Title: PF3D7_0509600 (asparagine--tRNA ligase), Plasmodium falciparum [Q8I408]

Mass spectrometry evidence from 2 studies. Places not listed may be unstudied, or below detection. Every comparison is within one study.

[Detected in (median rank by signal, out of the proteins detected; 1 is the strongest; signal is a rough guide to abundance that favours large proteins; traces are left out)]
cultured cells  no. 1600 of 4100 (1 study)
asexual blood stage (Plasmodium falciparum with Homo sapiens)  no. 2900 of 5900 (1 study)
gametocytes  no. 2800 of 4300 (1 study)